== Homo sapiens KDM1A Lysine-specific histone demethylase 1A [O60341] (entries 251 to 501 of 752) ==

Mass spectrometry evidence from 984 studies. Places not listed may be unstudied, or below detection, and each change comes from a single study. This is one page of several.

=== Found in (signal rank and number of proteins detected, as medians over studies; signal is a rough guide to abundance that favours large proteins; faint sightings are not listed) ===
- HT-1080 cells; no. 1800 of 6600 (4 studies, 1500 to 3300)
- SKOV3-IP1 cells; no. 1700 of 6300 (1 study)
- midbrain organoids; no. 1500 of 4400 (2 studies, 1200 to 1700)
- BxPC-3 cells; no. 1300 of 3400 (2 studies)
- SiHa cells; no. 840 of 1400 (1 study)
- Patu-T cells; no. 1200 of 2800 (1 study)
- trophoblast stem cells; no. 1600 of 5200 (2 studies, 1400 to 1800)
- glioblastoma cells; no. 1800 of 6400 (5 studies, 1200 to 4400)
- EGI-1 cells; no. 1700 of 5800 (1 study)
- kidney tubular epithelial cells; no. 2100 of 9200 (1 study)
- Huh7 cells; no. 1900 of 7300 (10 studies, middle half 1300 to 2200)
- 22Rv1 cells; no. 1600 of 5200 (7 studies, 1200 to 2300)
- A431 cells; no. 2000 of 7900 (3 studies, 1700 to 2200)
- CHLA-266 cells; no. 1200 of 2700 (1 study)
- UM-UC-3 cells; no. 1500 of 4100 (2 studies, 680 to 2200)
- astrocytes (Homo sapiens with Human immunodeficiency virus 1 with Severe acute respiratory syndrome coronavirus 2); no. 1700 of 5600 (1 study)
- HEK293T cells; no. 1700 of 5500 (42 studies, middle half 1400 to 2000)
- iPSC-derived neurons; no. 1900 of 6800 (6 studies, 250 to 3000)
- LN-229 cells; no. 1200 of 2900 (1 study)
- SUM159PT cells; no. 1700 of 5600 (5 studies, 1500 to 2500)
- iPSC-derived retinal pigment epithelium; no. 2000 of 7600 (1 study)
- NT2 cells; no. 1800 of 6100 (2 studies, 1500 to 2100)
- RKO cells; no. 1700 of 5200 (9 studies, middle half 1600 to 2300)
- A549-ACE2 cells (Homo sapiens with Severe acute respiratory syndrome coronavirus 2); no. 1700 of 5700 (3 studies, 910 to 2100)
- MCF7-TR cells; no. 1300 of 3100 (1 study)
- SK-MEL-147 cells; no. 2100 of 8000 (1 study)
- HEK293T cells (Homo sapiens with Severe acute respiratory syndrome coronavirus 2); no. 1700 of 5200 (1 study)
- NCI-H1975 cells; no. 1700 of 5500 (2 studies, 1600 to 1900)
- tumor; no. 1900 of 6200 (1 study)
- KMS-34 cells; no. 1600 of 4700 (1 study)
- A549 cells (Homo sapiens with Influenza A virus); no. 2000 of 7100 (4 studies, 1200 to 2900)
- skin tumor; no. 1900 of 6500 (1 study)
- CHP-212 cells; no. 1000 of 1900 (1 study)
- PNT1A cells; no. 1700 of 5300 (1 study)
- PC-3 cells; no. 1800 of 5800 (10 studies, middle half 1500 to 2400)
- iPSC-derived cortical neurons; no. 1800 of 5500 (2 studies, 1300 to 2200)
- Huh7 cells (Homo sapiens with Severe acute respiratory syndrome coronavirus 2); no. 1800 of 5900 (2 studies, 1300 to 2400)
- SK-MEL-28 cells; no. 2000 of 7000 (2 studies, 1900 to 2100)
- intrahepatic cholangiocarcinoma cell lines; no. 1200 of 2700 (1 study)
- U-87 MG cells; no. 2100 of 7900 (2 studies, 1900 to 2400)
- H460 cells; no. 1700 of 4800 (2 studies, 1400 to 2000)
- BLM cells; no. 2100 of 7700 (1 study)
- luminal progenitor cells; no. 1900 of 5800 (1 study)
- colon organoids; no. 1800 of 5400 (2 studies, 1600 to 2000)
- HMC3 cells; no. 2200 of 8100 (2 studies, 1700 to 2700)
- iPSC-derived microglia; no. 2000 of 6700 (2 studies, 1300 to 2700)
- H1299 cells; no. 2100 of 7300 (3 studies, 2000 to 2900)
- MUTZ-3 cells; no. 1600 of 4200 (1 study)
- HCT116 cells; no. 1800 of 5400 (32 studies, middle half 1600 to 2300)
- SW1990 cells; no. 2100 of 7000 (1 study)
- Ishikawa cells; no. 1800 of 5400 (2 studies, 1500 to 2100)
- A549-hACE2 cells (Homo sapiens with Severe acute respiratory syndrome coronavirus 2); no. 2000 of 6700 (1 study)
- HSC-6 cells; no. 1400 of 3200 (1 study)
- SW48 cells; no. 1400 of 3400 (1 study)
- SK-N-SH cells; no. 1400 of 3300 (1 study)
- KM12SM cells; no. 2000 of 6700 (1 study)
- LS174T cells; no. 1700 of 4700 (2 studies, 1400 to 2000)
- 92-1 cells; no. 1400 of 2900 (1 study)
- kidney organoids; no. 1600 of 3800 (2 studies, 1200 to 1900)
- Flp-In 293 cells; no. 2200 of 7700 (1 study)
- Hs 578T cells; no. 1900 of 5600 (2 studies, 1000 to 2800)
- Huh1 cells; no. 1900 of 5900 (2 studies, 1300 to 2600)
- Ramos cells; no. 1700 of 4500 (5 studies, 1500 to 1800)
- A549-hACE2 cells; no. 2100 of 6700 (1 study)
- THP-1 macrophages; no. 1800 of 5200 (8 studies, middle half 1800 to 2400)
- HLE-B3 cells; no. 1700 of 4600 (1 study)
- U251 cells; no. 2100 of 6600 (2 studies, 1900 to 2200)
- NIH:OVCAR-3 cells; no. 1800 of 4900 (1 study)
- HPAF-II cells; no. 1800 of 4900 (1 study)
- U2OS cells; no. 1800 of 5000 (19 studies, middle half 1500 to 2300)
- intestine; no. 1300 of 2600 (1 study)
- IGROV1 cells; no. 1800 of 5200 (1 study)
- H1792 cells; no. 1400 of 2900 (1 study)
- WM239A cells; no. 2200 of 7200 (1 study)
- HepAD38 cells; no. 1700 of 4400 (1 study)
- 2102Ep cells; no. 1500 of 3200 (1 study)
- astrocytes (Homo sapiens with Severe acute respiratory syndrome coronavirus 2); no. 1900 of 5600 (1 study)
- glioblastoma stem cells; no. 1400 of 2900 (2 studies)
- H441 cells; no. 2300 of 7600 (3 studies, 1100 to 2300)
- A549 cells; no. 2100 of 6500 (23 studies, middle half 1500 to 2600)
- iPSC-derived endothelial cells; no. 2100 of 6700 (1 study)
- lymphoma cell lines; no. 2500 of 9100 (1 study)
- hematopoietic stem cells; no. 1500 of 3500 (1 study)
- OVCAR-8 cells; no. 2100 of 6300 (2 studies, 1200 to 3000)
- MDA-MB-231 cells; no. 1800 of 4900 (30 studies, middle half 1300 to 2000)
- NCI-H2030 cells; no. 2000 of 5600 (2 studies, 1600 to 2400)
- GAMG cells; no. 2200 of 7000 (2 studies, 2100 to 2300)
- Expi293F cells; no. 1500 of 3400 (1 study)
- A375 cells; no. 2100 of 6000 (13 studies, middle half 1900 to 2500)
- MelJuSo cells; no. 1900 of 5000 (2 studies, 1600 to 2200)
- bone marrow plasma cells; no. 2000 of 5900 (1 study)
- UPMD2 cells; no. 1500 of 3200 (1 study)
- MDA-MB-415 cells; no. 1700 of 4000 (1 study)
- MM.1S cells; no. 2000 of 5900 (7 studies, 1100 to 3000)
- HFFF-TERT fibroblasts (Homo sapiens with Human betaherpesvirus 5); no. 2200 of 7000 (2 studies, 2000 to 2500)
- QBI-293 cells; no. 2200 of 7000 (1 study)
- HepG2 cells; no. 2100 of 6000 (20 studies, middle half 1800 to 2400)
- imBMEP-A cells; no. 1600 of 3500 (1 study)
- lung; no. 2300 of 7300 (4 studies, 1700 to 4000)
- DKFZ-BT40 cells; no. 2000 of 5600 (1 study)
- SK-BR-3 cells; no. 2000 of 5600 (3 studies, 1300 to 3900)
- iPSC-derived myoblasts; no. 2100 of 5700 (1 study)
- RT-112 cells; no. 1400 of 2600 (2 studies, 1000 to 1700)
- liver sinusoidal endothelial cells; no. 2300 of 6800 (1 study)
- ovarian tumor; no. 2300 of 7300 (3 studies, 2100 to 3300)
- astrocytes; no. 2000 of 5600 (1 study)
- chronic lymphocytic leukemia cells; no. 1700 of 3800 (3 studies, 1200 to 2200)
- H4 cells; no. 2000 of 5100 (1 study)
- bone marrow leukemic blasts; no. 1300 of 2200 (1 study)
- frontal lobe; no. 1500 of 3000 (1 study)
- SW480 cells; no. 2200 of 6700 (8 studies, middle half 1600 to 2400)
- MD55A3 cells; no. 2400 of 7700 (1 study)
- craniopharyngioma; no. 2000 of 5300 (1 study)
- HFFF-TERT fibroblasts (Homo sapiens with Vaccinia virus); no. 2300 of 6900 (2 studies, 1900 to 2600)
- pelvis bone marrow; no. 2100 of 5500 (1 study)
- MCF10A cells; no. 2300 of 6800 (6 studies, 1600 to 2800)
- pheochromocytoma cells; no. 1700 of 3600 (1 study)
- GP2d cells; no. 2200 of 6200 (1 study)
- DKFZ-BT66 cells; no. 2100 of 5700 (1 study)
- fibroblasts; no. 2300 of 6800 (5 studies, 1300 to 3200)
- HMy2.C1R cells; no. 2500 of 7700 (1 study)
- HFFF-TERT fibroblasts; no. 2300 of 6900 (2 studies, 2100 to 2600)
- HT-29 cells; no. 2500 of 7500 (5 studies, 1500 to 2900)
- choroid plexus organoids; no. 2300 of 6300 (1 study)
- placenta barrier model; no. 2400 of 7000 (1 study)
- DLD-1 cells; no. 1800 of 3800 (9 studies, middle half 1500 to 2000)
- T24 cells; no. 2300 of 6400 (2 studies, 2000 to 2600)
- skin-derived mast cells; no. 1800 of 4100 (1 study)
- HFFF2 cells; no. 2300 of 6700 (1 study)
- NCI-H292 cells; no. 2200 of 6000 (1 study)
- foreskin fibroblasts; no. 2400 of 7200 (1 study)
- mammary epithelial and breast cancer cell lines; no. 1900 of 4300 (1 study)
- SeAx cells; no. 1700 of 3500 (1 study)
- HEK293A cells; no. 1900 of 4400 (1 study)
- EA.hy926 cells; no. 2600 of 7900 (2 studies, 1800 to 3300)
- NCI-H838 cells; no. 1600 of 3100 (1 study)
- A-498 cells; no. 2500 of 7400 (1 study)
- SK-N-SH cells (Homo sapiens with West Nile virus); no. 1600 of 3200 (1 study)
- retinal pigment epithelium; no. 2400 of 7100 (1 study)
- SK-N-SH cells (Homo sapiens with Japanese encephalitis virus); no. 1600 of 3200 (1 study)
- SD-1 cells; no. 2200 of 5700 (1 study)
- CD4+ T cells; no. 2600 of 7700 (2 studies, 2200 to 2900)
- SCC61 cells; no. 1700 of 3300 (1 study)
- hTERT RPE-1 cells; no. 2600 of 7800 (2 studies, 2300 to 2900)
- ARPE-19 cells; no. 2400 of 6600 (2 studies, 1800 to 3000)
- osteoblasts; no. 2500 of 7100 (1 study)
- low-grade serous ovarian cancer cells; no. 1700 of 3400 (1 study)
- A549 cells (Homo sapiens with Influenza B virus); no. 2200 of 5300 (1 study)
- stem cell-derived cardiomyocyte aggregates; no. 1900 of 4000 (1 study)
- Huh-7 Lunet cells; no. 1500 of 2700 (1 study)
- placental villi (Homo sapiens with Zika virus); no. 1700 of 3200 (1 study)
- keratinocytes; no. 1900 of 4100 (2 studies, 1700 to 2100)
- SCC-25 cells; no. 1700 of 3300 (1 study)
- Panc-1 cells; no. 2400 of 6600 (5 studies, 1200 to 2900)
- pericytes; no. 2400 of 6500 (1 study)
- placental villi; no. 1700 of 3200 (1 study)
- HEL cells; no. 2200 of 5500 (1 study)
- HK-2 cells (Homo sapiens with Severe acute respiratory syndrome coronavirus 2); no. 2000 of 4300 (1 study)
- lung microvascular endothelial cells; no. 2000 of 4600 (1 study)
- thymus; no. 1700 of 3100 (1 study)
- HEK293 Flp-In cells; no. 2800 of 8400 (1 study)
- organotypic epidermis; no. 2500 of 6700 (1 study)
- SU-DIPGXIII cells; no. 1600 of 2600 (1 study)
- intestinal organoid monolayers (Homo sapiens with microbial community); no. 2400 of 6300 (1 study)
- BeWo b30 cells; no. 1900 of 4000 (1 study)
- umbilical vein endothelial cells; no. 2400 of 5900 (2 studies, 1800 to 2900)
- melanoma; no. 2600 of 7400 (2 studies, 1200 to 4100)
- BJ-5ta cells; no. 2500 of 6400 (1 study)
- pancreatic stellate cells; no. 2000 of 4200 (1 study)
- OVSAHO cells; no. 2200 of 5000 (1 study)
- HCC1937 cells; no. 2000 of 4100 (1 study)
- MFM223 and MDA-MB-231 cells; no. 2600 of 6900 (1 study)
- JHOC-5 cells; no. 2600 of 6900 (2 studies, 2400 to 2700)
- liver metastasis; no. 2600 of 7000 (1 study)
- THP-1 macrophages (Homo sapiens with Vaccinia virus); no. 2600 of 7200 (1 study)
- peripheral blood mononuclear cells; no. 2400 of 6100 (4 studies, 1000 to 4300)
- NCI-H1650 cells; no. 1800 of 3300 (1 study)
- prostate; no. 2100 of 4700 (2 studies, 1600 to 2700)
- iPSC-derived astrocytes (Homo sapiens with JC polyomavirus); no. 2700 of 7600 (1 study)
- RD cells (Homo sapiens with Enterovirus A71); no. 1600 of 2600 (1 study)
- RERF-LC-KJ cells; no. 1800 of 3300 (1 study)
- SW480 and SW620 cells; no. 1900 of 3700 (1 study)
- KM12C cells; no. 2600 of 6800 (1 study)
- urothelial cells; no. 2700 of 7500 (1 study)
- teratoma; no. 1800 of 3400 (1 study)
- naive T cells; no. 2300 of 5400 (1 study)
- triple-negative breast cancer cells; no. 1500 of 2300 (1 study)
- pancreatic neuroendocrine neoplasm; no. 2700 of 7000 (1 study)
- intestinal epithelial cell monolayers; no. 2400 of 5500 (1 study)
- JSQ-3 cells; no. 1800 of 3300 (1 study)
- endometrium; no. 2000 of 4000 (1 study)
- MNT-1 cells; no. 2400 of 5800 (2 studies, 1900 to 3000)
- KURAMOCHI cells; no. 2300 of 5100 (1 study)
- cardiac microtissue; no. 1900 of 3300 (1 study)
- induced hepatocytes; no. 2500 of 5900 (1 study)
- 451Lu cells; no. 2100 of 4000 (1 study)
- bladder cancer cell lines; no. 2300 of 4900 (1 study)
- AMO-1 cells; no. 2400 of 5300 (1 study)
- N/TERT keratinocytes; no. 2200 of 4700 (1 study)
- MKN cells; no. 1500 of 2200 (1 study)
- HFF-1 cells (Homo sapiens with Human betaherpesvirus 5); no. 2300 of 5100 (1 study)
- urothelial cells (Homo sapiens with BK polyomavirus); no. 2900 of 7500 (1 study)
- pleura; no. 2500 of 5500 (1 study)
- patient-derived tumoroids; no. 2700 of 6600 (1 study)
- CuFi-5 cells; no. 2000 of 3700 (1 study)
- SK-OV-3 cells; no. 2300 of 4900 (2 studies, 1800 to 2900)
- colon mucosa; no. 2300 of 4900 (1 study)
- pericytes (Homo sapiens with Human immunodeficiency virus 1 with Severe acute respiratory syndrome coronavirus 2); no. 2700 of 6500 (1 study)
- ovarian carcinoma; no. 2200 of 4400 (1 study)
- WPMY-1 cells; no. 1900 of 3100 (1 study)
- stem cell-derived islets; no. 2300 of 4700 (1 study)
- PC-3 and PC-3M cells; no. 1700 of 2600 (1 study)
- blastocyst; no. 2600 of 5800 (1 study)
- RPTEC/TERT1 cells; no. 2100 of 4000 (1 study)
- SK-MEL-239 cells; no. 2300 of 4700 (1 study)
- memory T cells; no. 2500 of 5500 (1 study)
- HFF-1 cells; no. 2500 of 5400 (3 studies, 2300 to 3700)
- neuroepithelial stem cells; no. 1900 of 3200 (1 study)
- pericytes (Homo sapiens with Severe acute respiratory syndrome coronavirus 2); no. 2800 of 6500 (1 study)
- skin; no. 2300 of 4400 (2 studies, 800 to 3700)
- articular chondrocytes; no. 2900 of 7200 (1 study)
- LPS141 cells; no. 2800 of 6600 (1 study)
- HPNE cells; no. 2400 of 4900 (1 study)
- AC16 cells (Homo sapiens with Severe acute respiratory syndrome coronavirus 2); no. 2300 of 4400 (1 study)
- Huh7 xenograft tumor (Homo sapiens with Mus musculus); no. 2300 of 4400 (1 study)
- AGS cells; no. 2500 of 5300 (3 studies, 2300 to 2600)
- granulosa cells; no. 2500 of 5200 (2 studies, 2000 to 3000)
- SNU-387 cells; no. 2800 of 6300 (2 studies, 2000 to 3600)
- renal proximal tubular epithelial cells (Homo sapiens with BK polyomavirus); no. 3000 of 7500 (1 study)
- differentiated neurons; no. 2000 of 3200 (1 study)
- dermal microvascular endothelial cells; no. 2900 of 6700 (2 studies, 2600 to 3200)
- cardiac organoids; no. 2600 of 5200 (2 studies, 2300 to 2800)
- renal proximal tubular epithelial cells; no. 3100 of 7500 (1 study)
- UPMM3 cells; no. 2000 of 3200 (1 study)
- low-grade serous ovarian carcinoma cell lines; no. 2600 of 5500 (1 study)
- A375R cells; no. 2700 of 5600 (1 study)
- breast tumor; no. 2500 of 4900 (3 studies, 1800 to 2500)
- kidney cortex; no. 2800 of 6200 (1 study)
- ES-2 cells; no. 2500 of 4800 (1 study)
- CaOV3 cells; no. 2500 of 5000 (1 study)
- dentate gyrus; no. 2500 of 4900 (1 study)
- UPMM2 cells; no. 2000 of 3000 (1 study)
- iPSC-derived astrocytes; no. 3000 of 6800 (4 studies, 2900 to 3600)
- Capan-2 cells; no. 2500 of 4900 (1 study)
- mesenchymal stem cells; no. 3000 of 6900 (2 studies, 2900 to 3100)
- skin organoid epidermis; no. 3000 of 7100 (1 study)
- AC16 cells; no. 2900 of 6500 (2 studies, 2700 to 3200)
- SK-HEP-1 cells; no. 2200 of 3600 (1 study)
- skull bone marrow; no. 2400 of 4300 (1 study)
- T cells; no. 2400 of 4200 (6 studies, 990 to 2800)
- HUVEC-CS cells; no. 2800 of 5900 (1 study)